5576420 – Uncharacterized protein, Aedes aegypti [A0A1S4FWP6]

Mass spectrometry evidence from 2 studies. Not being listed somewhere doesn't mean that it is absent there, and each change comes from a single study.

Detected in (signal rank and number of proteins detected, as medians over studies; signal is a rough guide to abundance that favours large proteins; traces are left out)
- Aag-2 cells	#790 of 1400 (1 study)
- testis (Aedes aegypti with Wolbachia pipientis)	#1100 of 2400 (1 study)

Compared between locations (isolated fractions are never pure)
- early embryo vs testis — Aedes aegypti — quantified only in testis (n=3)